Bacillus subtilis ysnF, Stress response protein YsnF [P94560]

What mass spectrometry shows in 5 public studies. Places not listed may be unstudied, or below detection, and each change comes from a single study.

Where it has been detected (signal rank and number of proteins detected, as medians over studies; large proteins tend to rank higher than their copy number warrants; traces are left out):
- pellicle biofilm | #440 of 2500 (1 study)
- spores and germinating cells | #1000 of 1500 (1 study)

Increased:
- Bacillus subtilis strain 168 (KM0) cells grown in mineral salt medium | 75 g/L surfactin (10 min) vs untreated | 10-fold (n=3)
- Bacillus subtilis PY79 wild-type cells | 3% ethanol (60 min) vs untreated | quantified only in WT ethanol (n=3)
- Bacillus subtilis PY79 cells with clean deletion of rsbRA-rsbS and all other stressosome components | 3% ethanol (60 min) vs untreated, in stressosome deletion strain | quantified only in Deletion ethanol (n=3)
- Bacillus subtilis PY79 cells with stop codons in rsbRA and rsbS and deletion of other stressosome components | 3% ethanol (60 min) vs untreated, in rsbRA/rsbS stop-codon strain | quantified only in Stop ethanol (n=3)
- Bacillus subtilis cultures grown in LB medium at 37 °C | 15 min at 54 °C vs before heat shock, wild type | 52-fold (n=3)
- Bacillus subtilis cultures grown in LB medium at 37 °C | 30 min at 54 °C vs before heat shock, wild type | 37-fold (n=3)
- Bacillus subtilis cultures grown in LB medium at 37 °C | 60 min at 54 °C vs before heat shock, wild type | 25-fold (n=3)

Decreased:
- pellicle biofilm of Bacillus subtilis NCIB 3610 | 20 h vs 8 h of biofilm growth | 15-fold (n=3)
- pellicle biofilm of Bacillus subtilis NCIB 3610 | 32 h vs 8 h of biofilm growth | 9-fold (n=3)